**Zfp148 Zinc finger protein 148 in Mus musculus [Q3UJ69]**

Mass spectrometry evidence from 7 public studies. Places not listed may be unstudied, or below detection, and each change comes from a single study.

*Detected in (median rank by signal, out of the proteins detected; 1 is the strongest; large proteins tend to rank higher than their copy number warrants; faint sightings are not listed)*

• MH22a cells — #3300 of 6300 (1 study)
• Hepa 1-6 cells — #3000 of 4500 (1 study)
• anterior presomitic mesoderm — #3900 of 7500 (1 study)
• somites — #4000 of 7500 (1 study)
• fibroblasts — #4400 of 7900 (1 study)
• NIH-3T3 cells — #4200 of 6800 (1 study)
• posterior presomitic mesoderm — #4500 of 7400 (1 study)
• brain — #5300 of 7600 (1 study)

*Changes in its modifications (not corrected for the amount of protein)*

• S213 phosphorylation (Q8CB43): 32 °C vs 37 °C, both in 350 mOsm/l medium, in quiescent primary lung fibroblasts from mice, grown to confluence in culture: 1.4-fold higher (n=2)